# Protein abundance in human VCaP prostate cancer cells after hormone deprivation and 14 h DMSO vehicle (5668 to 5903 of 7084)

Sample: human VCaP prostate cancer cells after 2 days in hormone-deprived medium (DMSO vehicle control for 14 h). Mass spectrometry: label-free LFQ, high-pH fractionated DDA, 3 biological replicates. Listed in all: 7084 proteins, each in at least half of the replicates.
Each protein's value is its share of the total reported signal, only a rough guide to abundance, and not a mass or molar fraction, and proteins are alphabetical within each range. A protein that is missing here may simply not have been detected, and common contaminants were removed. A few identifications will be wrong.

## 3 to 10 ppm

| Gene | Accession | Name |
| --- | --- | --- |
| ACBD6 | Q9BR61 | Acyl-CoA-binding domain-containing protein 6 |
| AKT1S1 | Q96B36 | Proline-rich AKT1 substrate 1 |
| ALG3 | Q92685 | Dol-P-Man:Man(5)GlcNAc(2)-PP-Dol alpha-1,3-mannosyltransferase |
| AP3M2 | P53677 | AP-3 complex subunit mu-2 |
| ARB2A | Q8WUF8 | Cotranscriptional regulator ARB2A |
| ARID4A | P29374 | AT-rich interactive domain-containing protein 4A |
| ARL14EP | Q8N8R7 | ARL14 effector protein |
| ATAD2B | Q9ULI0 | ATPase family AAA domain-containing protein 2B |
| ATP23 | Q9Y6H3 | Mitochondrial inner membrane protease ATP23 homolog |
| B3GLCT | Q6Y288 | Beta-1,3-glucosyltransferase |
| BCAS1 | O75363 | Breast carcinoma-amplified sequence 1 |
| BLOC1S1 | P78537 | Biogenesis of lysosome-related organelles complex 1 subunit 1 |
| BLOC1S3 | Q6QNY0 | Biogenesis of lysosome-related organelles complex 1 subunit 3 |
| BRPF1 | P55201 | Peregrin |
| BTBD2 | Q9BX70 | BTB/POZ domain-containing protein 2 |
| C15orf40 | Q8WUR7 | UPF0235 protein C15orf40 |
| C7orf25 | Q9BPX7 | UPF0415 protein C7orf25 |
| C9orf72 | Q96LT7 | Guanine nucleotide exchange factor C9orf72 |
| CACNA2D2 | Q9NY47 | Voltage-dependent calcium channel subunit alpha-2/delta-2 |
| CAMSAP2 | Q08AD1 | Calmodulin-regulated spectrin-associated protein 2 |
| CASP2 | P42575 | Caspase-2 |
| CBX6 | O95503 | Chromobox protein homolog 6 |
| CD44 | P16070 | CD44 antigen |
| CDH4 | P55283 | Cadherin-4 |
| CENPA | P49450 | Histone H3-like centromeric protein A |
| CENPB | P07199 | Major centromere autoantigen B |
| CFAP36 | Q96G28 | Cilia- and flagella-associated protein 36 |
| CHSY1 | Q86X52 | Chondroitin sulfate synthase 1 |
| CISD3 | P0C7P0 | CDGSH iron-sulfur domain-containing protein 3, mitochondrial |
| CNST | Q6PJW8 | Consortin |
| COMMD5 | Q9GZQ3 | COMM domain-containing protein 5 |
| CPLX2 | Q6PUV4 | Complexin-2 |
| CRIP2 | P52943 | Cysteine-rich protein 2 |
| CRIPT | Q9P021 | Cysteine-rich PDZ-binding protein |
| CRTC2 | Q53ET0 | CREB-regulated transcription coactivator 2 |
| CRYM | Q14894 | Ketimine reductase mu-crystallin |
| CTBS | Q01459 | Di-N-acetylchitobiase |
| CTDSP1 | Q9GZU7 | Carboxy-terminal domain RNA polymerase II polypeptide A small phosphatase 1 |
| CXorf38 | Q8TB03 | Uncharacterized protein CXorf38 |
| CYP4F11 | Q9HBI6 | Cytochrome P450 4F11 |
| CYRIA | Q9H0Q0 | CYFIP-related Rac1 interactor A |
| CYTH3 | O43739 | Cytohesin-3 |
| DAGLB | Q8NCG7 | Diacylglycerol lipase-beta |
| DCAF6 | Q58WW2 | DDB1- and CUL4-associated factor 6 |
| DGAT1 | O75907 | Diacylglycerol O-acyltransferase 1 |
| DNAJC1 | Q96KC8 | DnaJ homolog subfamily C member 1 |
| DNM1 | Q05193 | Dynamin-1 |
| DSCC1 | Q9BVC3 | Sister chromatid cohesion protein DCC1 |
| DUS2 | Q9NX74 | tRNA-dihydrouridine(20) synthase [NAD(P)+]-like |
| DVL3 | Q92997 | Segment polarity protein dishevelled homolog DVL-3 |
| DXO | O77932 | Decapping and exoribonuclease protein |
| EAPP | Q56P03 | E2F-associated phosphoprotein |
| EDRF1 | Q3B7T1 | Erythroid differentiation-related factor 1 |
| EFCAB14 | O75071 | EF-hand calcium-binding domain-containing protein 14 |
| ELP6 | Q0PNE2 | Elongator complex protein 6 |
| EMC8 | O43402 | ER membrane protein complex subunit 8 |
| ENSP00000384686.3 | ENSP00000384686.3 |  |
| ENSP00000395252.1 | ENSP00000395252.1 |  |
| ENSP00000395927.1 | ENSP00000395927.1 |  |
| ENSP00000401076.2 | ENSP00000401076.2 |  |
| ENSP00000415178.1 | ENSP00000415178.1 |  |
| ENSP00000437968.2 | ENSP00000437968.2 |  |
| ENSP00000466919.1 | ENSP00000466919.1 |  |
| ENSP00000476242.2 | ENSP00000476242.2 |  |
| EOGT | Q5NDL2 | EGF domain-specific O-linked N-acetylglucosamine transferase |
| FAM117A | Q9C073 | Protein FAM117A |
| FAM118A | Q9NWS6 | Protein FAM118A |
| FAM193A | P78312 | Protein FAM193A |
| FCHSD2 | O94868 | F-BAR and double SH3 domains protein 2 |
| FERRY3 | Q9NQ89 | Ferry endosomal RAB5 effector complex subunit 3 |
| FHIP1B | Q8N612 | FHF complex subunit HOOK-interacting protein 1B |
| FHIT | P49789 | Bis(5'-adenosyl)-triphosphatase |
| FITM2 | Q8N6M3 | Acyl-coenzyme A diphosphatase FITM2 |
| GRB7 | Q14451 | Growth factor receptor-bound protein 7 |
| GRK6 | P43250 | G protein-coupled receptor kinase 6 |
| HIF1AN | Q9NWT6 | Hypoxia-inducible factor 1-alpha inhibitor |
| HMBOX1 | Q6NT76 | Homeobox-containing protein 1 |
| HOMER3 | Q9NSC5 | Homer protein homolog 3 |
| IDUA | P35475 | Alpha-L-iduronidase |
| IFT57 | Q9NWB7 | Intraflagellar transport protein 57 homolog |
| IFT80 | Q9P2H3 | Intraflagellar transport protein 80 homolog |
| INPP5B | P32019 | Type II inositol 1,4,5-trisphosphate 5-phosphatase |
| IP6K1 | Q92551 | Inositol hexakisphosphate kinase 1 |
| ISCA2 | Q86U28 | Iron-sulfur cluster assembly 2 homolog, mitochondrial |
| ISCU | Q9H1K1 | Iron-sulfur cluster assembly enzyme ISCU |
| JMY | Q8N9B5 | Junction-mediating and -regulatory protein |
| KANSL1 | Q7Z3B3 | KAT8 regulatory NSL complex subunit 1 |
| KAT8 | Q9H7Z6 | Histone acetyltransferase KAT8 |
| KBTBD6 | Q86V97 | Kelch repeat and BTB domain-containing protein 6 |
| KCTD18 | Q6PI47 | BTB/POZ domain-containing protein KCTD18 |
| KDM1B | Q8NB78 | Lysine-specific histone demethylase 2 |
| KDM4A | O75164 | Lysine-specific demethylase 4A |
| KHNYN | O15037 | Protein KHNYN |
| KIF13A | Q9H1H9 | Kinesin-like protein KIF13A |
| LAGE3 | Q14657 | EKC/KEOPS complex subunit LAGE3 |
| LDLR | P01130 | Low-density lipoprotein receptor |
| LDLRAP1 | Q5SW96 | Low density lipoprotein receptor adapter protein 1 |
| LIN9 | Q5TKA1 | Protein lin-9 homolog |
| LIPT2 | A6NK58 | Octanoyl-[acyl-carrier-protein]:protein N-octanoyltransferase LIPT2, mitochondrial |
| LPIN1 | Q14693 | Phosphatidate phosphatase LPIN1 |
| LRP11 | Q86VZ4 | Low-density lipoprotein receptor-related protein 11 |
| LRRC8A | Q8IWT6 | Volume-regulated anion channel subunit LRRC8A |
| MAN1A2 | O60476 | Mannosyl-oligosaccharide 1,2-alpha-mannosidase IB |
| MAP7D2 | Q96T17 | MAP7 domain-containing protein 2 |
| MBIP | Q9NS73 | MAP3K12-binding inhibitory protein 1 |
| ME1 | P48163 | NADP-dependent malic enzyme |
| MED30 | Q96HR3 | Mediator of RNA polymerase II transcription subunit 30 |
| MEX3A | A1L020 | RNA-binding protein MEX3A |
| MIEF1 | Q9NQG6 | Mitochondrial dynamics protein MIEF1 |
| MINK1 | Q8N4C8 | Misshapen-like kinase 1 |
| MMS22L | Q6ZRQ5 | Protein MMS22-like |
| MPG | P29372 | DNA-3-methyladenine glycosylase |
| MRPL54 | Q6P161 | Large ribosomal subunit protein mL54 |
| MTF2 | Q9Y483 | Metal-response element-binding transcription factor 2 |
| MTRF1L | Q9UGC7 | Peptide chain release factor 1-like, mitochondrial |
| MVB12A | Q96EY5 | Multivesicular body subunit 12A |
| MYC | P01106 | Myc proto-oncogene protein |
| MZT2A/MZT2B | Q6P582 | Mitotic-spindle organizing protein 2A |
| NCEH1 | Q6PIU2 | Neutral cholesterol ester hydrolase 1 |
| NDFIP1 | Q9BT67 | NEDD4 family-interacting protein 1 |
| NDUFAB1 | O14561 | Acyl carrier protein, mitochondrial |
| NEDD1 | Q8NHV4 | Protein NEDD1 |
| NEURL4 | Q96JN8 | Neuralized-like protein 4 |
| NHEJ1 | Q9H9Q4 | Non-homologous end-joining factor 1 |
| NIPSNAP3B | Q9BS92 | Protein NipSnap homolog 3B |
| NMRAL1 | Q9HBL8 | NmrA-like family domain-containing protein 1 |
| NOA1 | Q8NC60 | Nitric oxide-associated protein 1 |
| NSMAF | Q92636 | Protein FAN |
| NSMCE4A | Q9NXX6 | Non-structural maintenance of chromosomes element 4 homolog A |
| NT5C3A | Q9H0P0 | Cytosolic 5'-nucleotidase 3A |
| NT5C3B | Q969T7 | 7-methylguanosine phosphate-specific 5'-nucleotidase |
| NUSAP1 | Q9BXS6 | Nucleolar and spindle-associated protein 1 |
| ORMDL3 | Q8N138 | ORM1-like protein 3 |
| P2RX4 | Q99571 | P2X purinoceptor 4 |
| PAG1 | Q9NWQ8 | Phosphoprotein associated with glycosphingolipid-enriched microdomains 1 |
| PALMD | Q9NP74 | Palmdelphin |
| PAN3 | Q58A45 | PAN2-PAN3 deadenylation complex subunit PAN3 |
| PARP14 | Q460N5 | Protein mono-ADP-ribosyltransferase PARP14 |
| PARP2 | Q9UGN5 | Poly [ADP-ribose] polymerase 2 |
| PCDH1 | Q08174 | Protocadherin-1 |
| PDCD7 | Q8N8D1 | Programmed cell death protein 7 |
| PGS1 | Q32NB8 | CDP-diacylglycerol--glycerol-3-phosphate 3-phosphatidyltransferase, mitochondrial |
| PIGM | Q9H3S5 | GPI alpha-1,4-mannosyltransferase I, catalytic subunit |
| PIGU | Q9H490 | GPI-anchor transamidase component PIGU |
| PLD6 | Q8N2A8 | Mitochondrial cardiolipin hydrolase |
| PLEKHA7 | Q6IQ23 | Pleckstrin homology domain-containing family A member 7 |
| PMFBP1 | Q8TBY8 | Polyamine-modulated factor 1-binding protein 1 |
| POLR3D | P05423 | DNA-directed RNA polymerase III subunit RPC4 |
| POMGNT2 | Q8NAT1 | Protein O-linked-mannose beta-1,4-N-acetylglucosaminyltransferase 2 |
| PPFIA3 | O75145 | Liprin-alpha-3 |
| PPP1R11 | O60927 | E3 ubiquitin-protein ligase PPP1R11 |
| PPP3CB | P16298 | Serine/threonine-protein phosphatase 2B catalytic subunit beta isoform |
| PRKAA2 | P54646 | 5'-AMP-activated protein kinase catalytic subunit alpha-2 |
| PRMT2 | P55345 | Protein arginine N-methyltransferase 2 |
| PRR36 | Q9H6K5 | Proline-rich protein 36 |
| PXK | Q7Z7A4 | PX domain-containing protein kinase-like protein |
| R3HDM2 | Q9Y2K5 | R3H domain-containing protein 2 |
| R3HDM4 | Q96D70 | R3H domain-containing protein 4 |
| RAB39A | Q14964 | Ras-related protein Rab-39A |
| RBM4B | Q9BQ04 | RNA-binding protein 4B |
| RECQL5 | O94762 | ATP-dependent DNA helicase Q5 |
| RNASEL | Q05823 | 2-5A-dependent ribonuclease |
| ROMO1 | P60602 | Reactive oxygen species modulator 1 |
| SCAP | Q12770 | Sterol regulatory element-binding protein cleavage-activating protein |
| SLC17A5 | Q9NRA2 | Sialin |
| SLC25A36 | Q96CQ1 | Solute carrier family 25 member 36 |
| SLC30A1 | Q9Y6M5 | Proton-coupled zinc antiporter SLC30A1 |
| SLC38A2 | Q96QD8 | Sodium-coupled neutral amino acid symporter 2 |
| SLC4A10 | Q6U841 | Sodium-driven chloride bicarbonate exchanger |
| SLU7 | O95391 | Pre-mRNA-splicing factor SLU7 |
| SMIM13 | P0DJ93 | Small integral membrane protein 13 |
| SNAP91 | O60641 | Clathrin coat assembly protein AP180 |
| SNCA | P37840 | Alpha-synuclein |
| SNIP1 | Q8TAD8 | Smad nuclear-interacting protein 1 |
| SNX33 | Q8WV41 | Sorting nexin-33 |
| SPAG1 | Q07617 | Sperm-associated antigen 1 |
| SPIRE1 | Q08AE8 | Protein spire homolog 1 |
| SPRED2 | Q7Z698 | Sprouty-related, EVH1 domain-containing protein 2 |
| SS18L1 | O75177 | Calcium-responsive transactivator |
| STAP2 | Q9UGK3 | Signal-transducing adaptor protein 2 |
| TADA2B | Q86TJ2 | Transcriptional adapter 2-beta |
| TAF12 | Q16514 | Transcription initiation factor TFIID subunit 12 |
| TAF8 | Q7Z7C8 | Transcription initiation factor TFIID subunit 8 |
| TECPR1 | Q7Z6L1 | Tectonin beta-propeller repeat-containing protein 1 |
| TMEM175 | Q9BSA9 | Endosomal/lysosomal proton channel TMEM175 |
| TMEM177 | Q53S58 | Transmembrane protein 177 |
| TMEM179B | Q7Z7N9 | Transmembrane protein 179B |
| TMEM38B | Q9NVV0 | Trimeric intracellular cation channel type B |
| TMEM45B | Q96B21 | Transmembrane protein 45B |
| TMEM62 | Q0P6H9 | Transmembrane protein 62 |
| TOMM40L | Q969M1 | Mitochondrial import receptor subunit TOM40B |
| TRABD | Q9H4I3 | TraB domain-containing protein |
| TRAPPC2B/TRAPPC2 | P0DI82 | Trafficking protein particle complex subunit 2B |
| TRPM8 | Q7Z2W7 | Transient receptor potential cation channel subfamily M member 8 |
| TSEN54 | Q7Z6J9 | tRNA-splicing endonuclease subunit Sen54 |
| TSSC4 | Q9Y5U2 | U5 small nuclear ribonucleoprotein TSSC4 |
| TTF1 | Q15361 | Transcription termination factor 1 |
| TTK | P33981 | Dual specificity protein kinase TTK |
| TTYH3 | Q9C0H2 | Protein tweety homolog 3 |
| TUBB4A | P04350 | Tubulin beta-4A chain |
| TUBGCP4 | Q9UGJ1 | Gamma-tubulin complex component 4 |
| TYSND1 | Q2T9J0 | Peroxisomal leader peptide-processing protease |
| UBE2S | Q16763 | Ubiquitin-conjugating enzyme E2 S |
| UPRT | Q96BW1 | Uracil phosphoribosyltransferase homolog |
| UQCC3 | Q6UW78 | Ubiquinol-cytochrome-c reductase complex assembly factor 3 |
| USP11 | P51784 | Ubiquitin carboxyl-terminal hydrolase 11 |
| USP46 | P62068 | Ubiquitin carboxyl-terminal hydrolase 46 |
| VPS13B | Q7Z7G8 | Intermembrane lipid transfer protein VPS13B |
| VWA2 | Q5GFL6 | von Willebrand factor A domain-containing protein 2 |
| WASHC3 | Q9Y3C0 | WASH complex subunit 3 |
| XPR1 | Q9UBH6 | Solute carrier family 53 member 1 |
| YIPF4 | Q9BSR8 | Protein YIPF4 |
| ZBED6 | P86452 | Zinc finger BED domain-containing protein 6 |
| ZCCHC17 | Q9NP64 | Zinc finger CCHC domain-containing protein 17 |
| ZDHHC17 | Q8IUH5 | Palmitoyltransferase ZDHHC17 |
| ZFP36L2 | P47974 | mRNA decay activator protein ZFP36L2 |
| ZFTRAF1 | P0DTL6 | Zinc finger TRAF-type-containing protein 1 |
| ZMIZ1 | Q9ULJ6 | Zinc finger MIZ domain-containing protein 1 |
| ZNF593 | O00488 | Zinc finger protein 593 |
| ZNF608 | Q9ULD9 | Zinc finger protein 608 |
| ZNF613 | Q6PF04 | Zinc finger protein 613 |
| ZNF761 | Q86XN6 | Zinc finger protein 761 |
| ZNF800 | Q2TB10 | Zinc finger protein 800 |
| ZNF841 | Q6ZN19 | Zinc finger protein 841 |
| ZSWIM8 | A7E2V4 | Zinc finger SWIM domain-containing protein 8 |

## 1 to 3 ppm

| Gene | Protein id | Protein |
| --- | --- | --- |
| ARHGAP27 | Q6ZUM4 | Rho GTPase-activating protein 27 |
| DENND4A | Q7Z401 | C-myc promoter-binding protein |
| DTD2 | Q96FN9 | D-aminoacyl-tRNA deacylase 2 |
| FRY | Q5TBA9 | Protein furry homolog |
| HAUS7 | Q99871 | HAUS augmin-like complex subunit 7 |
| MED22 | Q15528 | Mediator of RNA polymerase II transcription subunit 22 |
| MPV17 | P39210 | Mitochondrial inner membrane protein Mpv17 |
| SH3BP5L | Q7L8J4 | SH3 domain-binding protein 5-like |
| SLC25A26 | Q70HW3 | Mitochondrial S-adenosylmethionine carrier protein |
| TRIB1 | Q96RU8 | Tribbles homolog 1 |
| ZNF667 | Q5HYK9 | Zinc finger protein 667 |